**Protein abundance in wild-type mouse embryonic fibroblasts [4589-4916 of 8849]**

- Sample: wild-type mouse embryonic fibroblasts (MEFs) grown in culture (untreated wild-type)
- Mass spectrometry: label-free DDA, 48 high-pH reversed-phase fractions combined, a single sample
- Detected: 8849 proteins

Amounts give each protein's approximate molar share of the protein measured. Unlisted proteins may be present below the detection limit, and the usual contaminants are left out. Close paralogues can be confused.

- Rab13 – Ras-related protein Rab-13: 9.8 ppm
- Tfcp2 – Alpha-globin transcription factor CP2: 9.8 ppm
- Reck – Reversion-inducing cysteine-rich protein with Kazal motifs: 9.8 ppm
- Dpysl5 – Dihydropyrimidinase-related protein 5: 9.8 ppm
- Cln8 – Protein CLN8: 9.8 ppm
- Ddhd2 – Triacylglycerol hydrolase DDHD2: 9.8 ppm
- Gle1 – mRNA export factor GLE1: 9.8 ppm
- Dars2 – Aspartate--tRNA ligase, mitochondrial: 9.8 ppm
- Prelp – Prolargin: 9.8 ppm
- Ythdf1 – YTH domain-containing family protein 1: 9.8 ppm
- Tcaf1 – TRPM8 channel-associated factor 1: 9.8 ppm
- Zyg11b – Protein zyg-11 homolog B: 9.8 ppm
- Omd – Osteomodulin: 9.8 ppm
- Kifap3 – Kinesin-associated protein 3: 9.8 ppm
- Pcm1 – Pericentriolar material 1 protein: 9.8 ppm
- Ndufv3 – NADH dehydrogenase [ubiquinone] flavoprotein 3, mitochondrial: 9.8 ppm
- Q9CWU4 – UPF0690 protein C1orf52 homolog: 9.8 ppm
- Pros1 – Vitamin K-dependent protein S: 9.8 ppm
- Wdr44 – WD repeat-containing protein 44: 9.8 ppm
- Nmes1 – Normal mucosa of esophagus-specific gene 1 protein: 9.8 ppm
- Telo2 – Telomere length regulation protein TEL2 homolog: 9.8 ppm
- Nnt – NAD(P) transhydrogenase, mitochondrial: 9.8 ppm
- Leo1 – RNA polymerase-associated protein LEO1: 9.7 ppm
- Ccdc66 – Coiled-coil domain-containing protein 66: 9.7 ppm
- Rnf7 – RING-box protein 2: 9.7 ppm
- Ptpn14 – Tyrosine-protein phosphatase non-receptor type 14: 9.7 ppm
- Tcf25 – Ribosome quality control complex subunit TCF25: 9.7 ppm
- Acy3 – N-acyl-aromatic-L-amino acid amidohydrolase (carboxylate-forming): 9.7 ppm
- Ctdspl2 – CTD small phosphatase-like protein 2: 9.7 ppm
- Fas – Tumor necrosis factor receptor superfamily member 6: 9.7 ppm
- Tmem106a – Transmembrane protein 106A: 9.7 ppm
- Q3TQI7 – Splicing factor C9orf78 homolog: 9.7 ppm
- Pclaf – PCNA-associated factor: 9.6 ppm
- Ttl – Tubulin--tyrosine ligase: 9.6 ppm
- Rps6ka1 – Ribosomal protein S6 kinase alpha-1: 9.6 ppm
- Dip2b – Disco-interacting protein 2 homolog B: 9.6 ppm
- Becn1 – Beclin-1: 9.6 ppm
- Ubiad1 – UbiA prenyltransferase domain-containing protein 1: 9.6 ppm
- Tspyl1 – Testis-specific Y-encoded-like protein 1: 9.6 ppm
- Wipi1 – WD repeat domain phosphoinositide-interacting protein 1: 9.6 ppm
- Rbm5 – RNA-binding protein 5: 9.6 ppm
- Pomk – Protein O-mannose kinase: 9.6 ppm
- Dcbld2 – Discoidin, CUB and LCCL domain-containing protein 2: 9.6 ppm
- Rmdn2 – Regulator of microtubule dynamics protein 2: 9.6 ppm
- Vps37a – Vacuolar protein sorting-associated protein 37A: 9.6 ppm
- Tcaf2 – TRPM8 channel-associated factor 2: 9.6 ppm
- Nars2 – Asparaginyl-tRNA synthetase: 9.6 ppm
- Hbegf – Proheparin-binding EGF-like growth factor: 9.6 ppm
- Pard6b – Partitioning defective 6 homolog beta: 9.6 ppm
- Esf1 – ESF1 homolog: 9.6 ppm
- Slc11a2 – Natural resistance-associated macrophage protein 2: 9.6 ppm
- Pxmp4 – Peroxisomal membrane protein 4: 9.6 ppm
- Yeats4 – YEATS domain-containing protein 4: 9.6 ppm
- Ints14 – Integrator complex subunit 14: 9.6 ppm
- Npr3 – Atrial natriuretic peptide receptor 3: 9.6 ppm
- Ncbp3 – Nuclear cap-binding protein subunit 3: 9.5 ppm
- IntS13 – Integrator complex subunit 13: 9.5 ppm
- Zfand5 – AN1-type zinc finger protein 5: 9.5 ppm
- Serpina3n – Serine protease inhibitor A3N: 9.5 ppm
- Borcs7 – BLOC-1-related complex subunit 7: 9.5 ppm
- Cd93 – Complement component C1q receptor: 9.5 ppm
- Nelfcd – Negative elongation factor D: 9.5 ppm
- Fmn1 – Formin-1: 9.5 ppm
- Coq4 – Ubiquinone biosynthesis protein COQ4 homolog, mitochondrial: 9.5 ppm
- Ahcyl2 – Putative adenosylhomocysteinase 3: 9.5 ppm
- Cwf19l1 – CWF19-like protein 1: 9.5 ppm
- Pogz – Pogo transposable element with ZNF domain: 9.5 ppm
- Trmt1 – tRNA (guanine(26)-N(2))-dimethyltransferase: 9.5 ppm
- Csgalnact2 – Chondroitin sulfate N-acetylgalactosaminyltransferase 2: 9.5 ppm
- Kif1b – Kinesin-like protein KIF1B: 9.5 ppm
- Ctu2 – Cytoplasmic tRNA 2-thiolation protein 2: 9.5 ppm
- Dda1 – DET1- and DDB1-associated protein 1: 9.5 ppm
- Slc25a40 – Mitochondrial glutathione transporter SLC25A40: 9.5 ppm
- Ash2l – Set1/Ash2 histone methyltransferase complex subunit ASH2: 9.5 ppm
- Alg9 – Alpha-1,2-mannosyltransferase ALG9: 9.4 ppm
- Ppil2 – RING-type E3 ubiquitin-protein ligase PPIL2: 9.4 ppm
- Itfg2 – KICSTOR complex protein ITFG2: 9.4 ppm
- Slc27a1 – Long-chain fatty acid transport protein 1: 9.4 ppm
- Ercc3 – General transcription and DNA repair factor IIH helicase/translocase subunit XPB: 9.4 ppm
- Cbs – Cystathionine beta-synthase: 9.4 ppm
- C1galt1c1 – C1GALT1-specific chaperone 1: 9.4 ppm
- Cnot11 – CCR4-NOT transcription complex subunit 11: 9.4 ppm
- Mau2 – MAU2 chromatid cohesion factor homolog: 9.4 ppm
- Extl3 – Exostosin-like 3: 9.4 ppm
- Washc3 – WASH complex subunit 3: 9.4 ppm
- Stx3 – Syntaxin-3: 9.4 ppm
- Phf14 – PHD finger protein 14: 9.3 ppm
- Atp12a – Potassium-transporting ATPase alpha chain 2: 9.3 ppm
- Eef1akmt2 – EEF1A lysine methyltransferase 2: 9.3 ppm
- St3gal2 – CMP-N-acetylneuraminate-beta-galactosamide-alpha-2,3-sialyltransferase 2: 9.3 ppm
- Erf – ETS domain-containing transcription factor ERF: 9.3 ppm
- Stard13 – StAR-related lipid transfer protein 13: 9.3 ppm
- Tbl1xr1 – F-box-like/WD repeat-containing protein TBL1XR1: 9.3 ppm
- Eloa – Elongin-A: 9.3 ppm
- Akirin2 – Akirin-2: 9.3 ppm
- Gramd4 – GRAM domain-containing protein 4: 9.3 ppm
- Plat – Tissue-type plasminogen activator: 9.3 ppm
- Sfxn2 – Sideroflexin-2: 9.3 ppm
- Nol3 – Nucleolar protein 3: 9.3 ppm
- Bloc1s5 – Biogenesis of lysosome-related organelles complex 1 subunit 5: 9.3 ppm
- Ptdss1 – Phosphatidylserine synthase 1: 9.3 ppm
- Tox4 – TOX high mobility group box family member 4: 9.2 ppm
- Sltm – SAFB-like transcription modulator: 9.2 ppm
- Myl6b – Myosin light chain 6B: 9.2 ppm
- Tada1 – Transcriptional adapter 1: 9.2 ppm
- Slc10a7 – Sodium/bile acid cotransporter 7: 9.2 ppm
- Prp4k – Serine/threonine-protein kinase PRP4 homolog: 9.2 ppm
- Slc25a25 – Mitochondrial adenyl nucleotide antiporter SLC25A25: 9.2 ppm
- Akr1c13 – Aldo-keto reductase family 1 member C13: 9.2 ppm
- Tlk2 – Serine/threonine-protein kinase tousled-like 2: 9.2 ppm
- Atrn – Attractin: 9.2 ppm
- Rabl3 – Rab-like protein 3: 9.2 ppm
- Hk3 – Hexokinase-3: 9.2 ppm
- Irak1 – Interleukin-1 receptor-associated kinase 1: 9.2 ppm
- Nol7 – U3 small nucleolar RNA-associated protein NOL7: 9.2 ppm
- Stk10 – Serine/threonine-protein kinase 10: 9.2 ppm
- Tmem168 – Transmembrane protein 168: 9.2 ppm
- Htatsf1 – 17S U2 SnRNP complex component HTATSF1: 9.2 ppm
- Cmc2 – COX assembly mitochondrial protein 2 homolog: 9.2 ppm
- Adar – Double-stranded RNA-specific adenosine deaminase: 9.2 ppm
- Bckdk – Branched-chain alpha-ketoacid dehydrogenase kinase: 9.2 ppm
- Mpeg1 – Macrophage-expressed gene 1 protein: 9.2 ppm
- Sap30 – Histone deacetylase complex subunit SAP30: 9.2 ppm
- Mettl16 – RNA N(6)-adenosine-methyltransferase METTL16: 9.1 ppm
- Fem1b – Protein fem-1 homolog B: 9.1 ppm
- Tp53bp2 – Apoptosis-stimulating of p53 protein 2: 9.1 ppm
- Adat2 – tRNA-specific adenosine deaminase 2: 9.1 ppm
- Xpo6 – Exportin-6: 9.1 ppm
- Slc39a10 – Zinc transporter ZIP10: 9.1 ppm
- Nudt7 – Peroxisomal coenzyme A diphosphatase NUDT7: 9.1 ppm
- Dlg3 – Disks large homolog 3: 9.1 ppm
- Slc39a6 – Zinc transporter ZIP6: 9.1 ppm
- Tslp – Thymic stromal lymphopoietin: 9.1 ppm
- Ttc17 – Tetratricopeptide repeat protein 17: 9.1 ppm
- Prxl2a – Peroxiredoxin-like 2A: 9.1 ppm
- Pole4 – DNA polymerase epsilon subunit 4: 9.1 ppm
- Lig3 – DNA ligase 3: 9.1 ppm
- F13a1 – Coagulation factor XIII A chain: 9.1 ppm
- Arl14ep – ARL14 effector protein: 9 ppm
- Chsy1 – Chondroitin sulfate synthase 1: 9 ppm
- Clp1 – Polyribonucleotide 5'-hydroxyl-kinase Clp1: 9 ppm
- Tpst2 – Protein-tyrosine sulfotransferase 2: 9 ppm
- Chaf1b – Chromatin assembly factor 1 subunit B: 9 ppm
- Rpap1 – RNA polymerase II-associated protein 1: 9 ppm
- Churc1 – Protein Churchill: 9 ppm
- Sidt2 – SID1 transmembrane family member 2: 9 ppm
- Retreg2 – Reticulophagy regulator 2: 9 ppm
- Zc3h18 – Zinc finger CCCH domain-containing protein 18: 9 ppm
- Lrrc41 – Leucine-rich repeat-containing protein 41: 9 ppm
- Mindy3 – Ubiquitin carboxyl-terminal hydrolase MINDY-3: 9 ppm
- Slain2 – SLAIN motif-containing protein 2: 9 ppm
- Lix1l – LIX1-like protein: 9 ppm
- Dis3l2 – DIS3-like exonuclease 2: 9 ppm
- Znfx1 – NFX1-type zinc finger-containing protein 1: 9 ppm
- Pdcd2l – Programmed cell death protein 2-like: 9 ppm
- Sfrp2 – Secreted frizzled-related protein 2: 9 ppm
- Actr8 – Actin-related protein 8: 9 ppm
- Slc35f6 – Solute carrier family 35 member F6: 9 ppm
- Gtf2h2 – General transcription factor IIH subunit 2: 9 ppm
- Rbbp6 – E3 ubiquitin-protein ligase RBBP6: 9 ppm
- Cyhr1 – Cysteine and histidine-rich protein 1: 9 ppm
- Cx3cl1 – Fractalkine: 9 ppm
- Rptor – Regulatory-associated protein of mTOR: 9 ppm
- Rhod – Rho-related GTP-binding protein RhoD: 9 ppm
- Gpd1 – Glycerol-3-phosphate dehydrogenase [NAD(+)], cytoplasmic: 9 ppm
- Arap1 – Arf-GAP with Rho-GAP domain, ANK repeat and PH domain-containing protein 1: 9 ppm
- Galm – Galactose mutarotase: 9 ppm
- Bsdc1 – BSD domain-containing protein 1: 9 ppm
- Trim59 – Tripartite motif-containing protein 59: 9 ppm
- Stat6 – Signal transducer and transcription activator 6: 8.9 ppm
- Med24 – Mediator of RNA polymerase II transcription subunit 24: 8.9 ppm
- Ldb1 – LIM domain-binding protein 1: 8.9 ppm
- Slc25a46 – Mitochondrial outer membrane protein SLC25A46: 8.9 ppm
- Lipt2 – Octanoyl-[acyl-carrier-protein]:protein N-octanoyltransferase LIPT2, mitochondrial: 8.9 ppm
- Ip6k1 – Inositol hexakisphosphate kinase 1: 8.9 ppm
- Lyrm2 – LYR motif-containing protein 2: 8.9 ppm
- Tuba8 – Tubulin alpha-8 chain: 8.9 ppm
- Znf598 – E3 ubiquitin-protein ligase ZNF598: 8.9 ppm
- Nabp2 – SOSS complex subunit B1: 8.9 ppm
- Spats2 – Spermatogenesis-associated serine-rich protein 2: 8.9 ppm
- Itpr2 – Inositol 1,4,5-trisphosphate-gated calcium channel ITPR2: 8.9 ppm
- Siae – Sialate O-acetylesterase: 8.9 ppm
- Cd2bp2 – CD2 antigen cytoplasmic tail-binding protein 2: 8.9 ppm
- Utp14a – U3 small nucleolar RNA-associated protein 14 homolog A: 8.9 ppm
- Dynlrb2 – Dynein light chain roadblock-type 2: 8.9 ppm
- Pdrg1 – p53 and DNA damage-regulated protein 1: 8.9 ppm
- Pdpn – Podoplanin: 8.9 ppm
- Nubp1 – Cytosolic Fe-S cluster assembly factor NUBP1: 8.9 ppm
- Myo10 – Unconventional myosin-X: 8.9 ppm
- Desi2 – Deubiquitinase DESI2: 8.9 ppm
- Khdc4 – KH homology domain-containing protein 4: 8.8 ppm
- Scnm1 – Sodium channel modifier 1: 8.8 ppm
- Jpt1 – Jupiter microtubule associated homolog 1: 8.8 ppm
- Usp16 – Ubiquitin carboxyl-terminal hydrolase 16: 8.8 ppm
- Gcc1 – GRIP and coiled-coil domain-containing protein 1: 8.8 ppm
- Adcy6 – Adenylate cyclase type 6: 8.8 ppm
- Camkk2 – Calcium/calmodulin-dependent protein kinase kinase 2: 8.8 ppm
- Heatr5b – HEAT repeat-containing protein 5B: 8.8 ppm
- Patl1 – Protein PAT1 homolog 1: 8.8 ppm
- Yaf2 – YY1-associated factor 2: 8.8 ppm
- Dcun1d3 – DCN1-like protein 3: 8.8 ppm
- Coro7 – Coronin-7: 8.8 ppm
- Grk6 – G protein-coupled receptor kinase 6: 8.8 ppm
- Klc3 – Kinesin light chain 3: 8.8 ppm
- Mvb12a – Multivesicular body subunit 12A: 8.8 ppm
- Slc37a2 – Glucose-6-phosphate exchanger SLC37A2: 8.8 ppm
- Bloc1s6 – Biogenesis of lysosome-related organelles complex 1 subunit 6: 8.8 ppm
- Reps1 – RalBP1-associated Eps domain-containing protein 1: 8.8 ppm
- Mios – GATOR2 complex protein MIOS: 8.8 ppm
- Gpn1 – GPN-loop GTPase 1: 8.7 ppm
- Gpat4 – Glycerol-3-phosphate acyltransferase 4: 8.7 ppm
- Chchd7 – Coiled-coil-helix-coiled-coil-helix domain-containing protein 7: 8.7 ppm
- Med14 – Mediator of RNA polymerase II transcription subunit 14: 8.7 ppm
- Arfrp1 – ADP-ribosylation factor-related protein 1: 8.7 ppm
- Psme4 – Proteasome activator complex subunit 4: 8.7 ppm
- Ints1 – Integrator complex subunit 1: 8.7 ppm
- Stk25 – Serine/threonine-protein kinase 25: 8.7 ppm
- Gpsm1 – G-protein-signaling modulator 1: 8.7 ppm
- Nmt2 – Glycylpeptide N-tetradecanoyltransferase 2: 8.7 ppm
- Ift25 – Intraflagellar transport protein 25 homolog: 8.7 ppm
- Dnajb5 – DnaJ homolog subfamily B member 5: 8.7 ppm
- Rbm38 – RNA-binding protein 38: 8.7 ppm
- Pdk1 – [Pyruvate dehydrogenase (acetyl-transferring)] kinase isozyme 1, mitochondrial: 8.7 ppm
- Olfml3 – Olfactomedin-like protein 3: 8.7 ppm
- Pcdh19 – Protocadherin-19: 8.7 ppm
- Nf1 – Neurofibromin: 8.7 ppm
- Hpgds – Hematopoietic prostaglandin D synthase: 8.7 ppm
- Polr1b – DNA-directed RNA polymerase I subunit RPA2: 8.7 ppm
- Elmod2 – ELMO domain-containing protein 2: 8.7 ppm
- Akap10 – A-kinase anchor protein 10, mitochondrial: 8.7 ppm
- Cxcl5 – C-X-C motif chemokine 5: 8.6 ppm
- Uevld – Ubiquitin-conjugating enzyme E2 variant 3: 8.6 ppm
- Phip – PH-interacting protein: 8.6 ppm
- Pip5k1c – Phosphatidylinositol 4-phosphate 5-kinase type-1 gamma: 8.6 ppm
- Vangl1 – Vang-like protein 1: 8.6 ppm
- Iqsec1 – IQ motif and SEC7 domain-containing protein 1: 8.6 ppm
- Efcab14 – EF-hand calcium-binding domain-containing protein 14: 8.6 ppm
- Nme4 – Nucleoside diphosphate kinase, mitochondrial: 8.6 ppm
- Npr2 – Atrial natriuretic peptide receptor 2: 8.6 ppm
- Col8a2 – Collagen alpha-2(VIII) chain: 8.6 ppm
- Ak6 – Adenylate kinase isoenzyme 6: 8.6 ppm
- Sco1 – Protein SCO1 homolog, mitochondrial: 8.6 ppm
- Ctu1 – Cytoplasmic tRNA 2-thiolation protein 1: 8.6 ppm
- Cdc42ep3 – Cdc42 effector protein 3: 8.6 ppm
- Nr2f2 – COUP transcription factor 2: 8.6 ppm
- Pank4 – 4'-phosphopantetheine phosphatase: 8.6 ppm
- Jcad – Junctional cadherin 5-associated protein: 8.5 ppm
- Paxbp1 – PAX3- and PAX7-binding protein 1: 8.5 ppm
- Smarcad1 – SWI/SNF-related matrix-associated actin-dependent regulator of chromatin subfamily A containing DEAD/H box 1: 8.5 ppm
- Cep250 – Centrosome-associated protein CEP250: 8.5 ppm
- Klhdc4 – Kelch domain-containing protein 4: 8.5 ppm
- Slbp – Histone RNA hairpin-binding protein: 8.5 ppm
- Igsf10 – Immunoglobulin superfamily member 10: 8.5 ppm
- Cd80 – T-lymphocyte activation antigen CD80: 8.5 ppm
- Zc2hc1a – Zinc finger C2HC domain-containing protein 1A: 8.5 ppm
- Washc2 – WASH complex subunit 2: 8.5 ppm
- Mad1l1 – Mitotic spindle assembly checkpoint protein MAD1: 8.5 ppm
- Scamp4 – Secretory carrier-associated membrane protein 4: 8.5 ppm
- Slc30a9 – Proton-coupled zinc antiporter SLC30A9, mitochondrial: 8.5 ppm
- Slc36a1 – Proton-coupled amino acid transporter 1: 8.5 ppm
- Sdr39u1 – Epimerase family protein SDR39U1: 8.5 ppm
- Kif23 – Kinesin-like protein KIF23: 8.5 ppm
- Ndufaf1 – Complex I intermediate-associated protein 30, mitochondrial: 8.5 ppm
- Brap – BRCA1-associated protein: 8.5 ppm
- Hacl1 – 2-hydroxyacyl-CoA lyase 1: 8.5 ppm
- Sfr1 – Swi5-dependent recombination DNA repair protein 1 homolog: 8.5 ppm
- Ndrg4 – Protein NDRG4: 8.5 ppm
- Elp5 – Elongator complex protein 5: 8.5 ppm
- Rbm19 – Probable RNA-binding protein 19: 8.5 ppm
- Q5XFZ0 – UPF0711 protein C18orf21 homolog: 8.4 ppm
- Pus10 – tRNA pseudouridine synthase Pus10: 8.4 ppm
- Kxd1 – KxDL motif-containing protein 1: 8.4 ppm
- Rnf181 – E3 ubiquitin-protein ligase RNF181: 8.4 ppm
- Znf771 – Zinc finger protein 771: 8.4 ppm
- Dip2a – Disco-interacting protein 2 homolog A: 8.4 ppm
- Rnf25 – E3 ubiquitin-protein ligase RNF25: 8.4 ppm
- Rdh12 – Retinol dehydrogenase 12: 8.4 ppm
- Bfar – Bifunctional apoptosis regulator: 8.4 ppm
- Ebf3 – Transcription factor COE3: 8.4 ppm
- Sestd1 – SEC14 domain and spectrin repeat-containing protein 1: 8.4 ppm
- Ndst1 – Bifunctional heparan sulfate N-deacetylase/N-sulfotransferase 1: 8.4 ppm
- Haus2 – HAUS augmin-like complex subunit 2: 8.4 ppm
- Cyp7b1 – Cytochrome P450 7B1: 8.4 ppm
- Klhl21 – Kelch-like protein 21: 8.4 ppm
- Csnk1g1 – Casein kinase I isoform gamma-1: 8.4 ppm
- Rab27b – Ras-related protein Rab-27B: 8.4 ppm
- Kcmf1 – E3 ubiquitin-protein ligase KCMF1: 8.4 ppm
- Naa40 – N-alpha-acetyltransferase 40: 8.3 ppm
- Mphosph8 – M-phase phosphoprotein 8: 8.3 ppm
- Mlkl – Mixed lineage kinase domain-like protein: 8.3 ppm
- Arid1a – AT-rich interactive domain-containing protein 1A: 8.3 ppm
- Emilin2 – EMILIN-2: 8.3 ppm
- Ercc2 – General transcription and DNA repair factor IIH helicase subunit XPD: 8.3 ppm
- Agpat5 – 1-acyl-sn-glycerol-3-phosphate acyltransferase epsilon: 8.3 ppm
- Med18 – Mediator of RNA polymerase II transcription subunit 18: 8.3 ppm
- Fxyd5 – FXYD domain-containing ion transport regulator 5: 8.3 ppm
- Slco2a1 – Solute carrier organic anion transporter family member 2A1: 8.3 ppm
- Eml1 – Echinoderm microtubule-associated protein-like 1: 8.3 ppm
- Tacc3 – Transforming acidic coiled-coil-containing protein 3: 8.3 ppm
- Dnajc16 – DnaJ homolog subfamily C member 16: 8.3 ppm
- Erbb2 – Receptor tyrosine-protein kinase erbB-2: 8.3 ppm
- Borcs5 – BLOC-1-related complex subunit 5: 8.3 ppm
- Bad – Bcl2-associated agonist of cell death: 8.3 ppm
- Elp4 – Elongator complex protein 4: 8.3 ppm
- Timm21 – Mitochondrial import inner membrane translocase subunit Tim21: 8.3 ppm
- Man1a1 – Mannosyl-oligosaccharide 1,2-alpha-mannosidase IA: 8.3 ppm
- Dcaf1 – DDB1- and CUL4-associated factor 1: 8.3 ppm
- Fmnl2 – Formin-like protein 2: 8.2 ppm
- Lias – Lipoyl synthase, mitochondrial: 8.2 ppm
- Mtif2 – Translation initiation factor IF-2, mitochondrial: 8.2 ppm
- Herpud1 – Homocysteine-responsive endoplasmic reticulum-resident ubiquitin-like domain member 1 protein: 8.2 ppm
- Gna12 – Guanine nucleotide-binding protein subunit alpha-12: 8.2 ppm
- Fn3krp – Ketosamine-3-kinase: 8.2 ppm
- Ca3 – Carbonic anhydrase 3: 8.2 ppm
- Cpeb4 – Cytoplasmic polyadenylation element-binding protein 4: 8.2 ppm
- Cxxc1 – CXXC-type zinc finger protein 1: 8.2 ppm
- Mgat5 – Alpha-1,6-mannosylglycoprotein 6-beta-N-acetylglucosaminyltransferase A: 8.2 ppm
- Map4k3 – Mitogen-activated protein kinase kinase kinase kinase 3: 8.2 ppm
- Msr1 – Macrophage scavenger receptor types I and II: 8.2 ppm
- Mylk – Myosin light chain kinase, smooth muscle: 8.2 ppm
- C1qb – Complement C1q subcomponent subunit B: 8.2 ppm
- Marveld1 – MARVEL domain-containing protein 1: 8.2 ppm
- Ubap1 – Ubiquitin-associated protein 1: 8.2 ppm
- Trim26 – Tripartite motif-containing protein 26: 8.2 ppm
- Tusc1 – Tumor suppressor candidate gene 1 protein homolog: 8.2 ppm
- Cip2a – Protein CIP2A: 8.2 ppm
- Bcr – Breakpoint cluster region protein: 8.2 ppm
- Tcof1 – Treacle protein: 8.2 ppm